Trypanosoma cruzi Uncharacterized protein (C4B63_46g53) [A0A2V2V9K1]

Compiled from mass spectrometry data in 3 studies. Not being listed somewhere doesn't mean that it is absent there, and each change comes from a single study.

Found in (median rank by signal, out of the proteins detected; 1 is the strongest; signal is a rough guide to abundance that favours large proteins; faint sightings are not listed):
- cultured cells (Trypanosoma cruzi with Rattus norvegicus); #260 of 3100 (1 study)
- cultured cells; #500 of 3200 (1 study)
- trypomastigotes; #1100 of 2300 (1 study)

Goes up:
- amastigotes vs epimastigotes — Trypanosoma cruzi Sylvio X10 amastigotes purified from infected H9-C2 cardiomyocyte cultures vs Trypanosoma cruzi Sylvio X10 epimastigotes from axenic culture — 1.9× (n=4)
- cell-derived trypomastigotes vs epimastigotes — Trypanosoma cruzi Sylvio X10 cell culture-derived trypomastigotes from infected H9-C2 cardiomyocyte cultures vs Trypanosoma cruzi Sylvio X10 epimastigotes from axenic culture — 1.4× (n=4)

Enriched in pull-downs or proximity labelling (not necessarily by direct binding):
- ALPH1-GFP pull-down vs GFP alone — anti-GFP pull-downs from Trypanosoma cruzi Dm28c epimastigote cells — 6.5× (n=3)
- XRNA-GFP pull-down vs GFP alone — anti-GFP pull-downs from cytoplasmic lysates of Trypanosoma cruzi Dm28c epimastigotes — quantified only in XRNA bait (n=3)
- XRNA-GFP pull-down vs GFP alone, both in heat-shocked cells — anti-GFP pull-downs from cytoplasmic lysates of Trypanosoma cruzi Dm28c epimastigotes — quantified only in XRNA bait heat shock (n=3)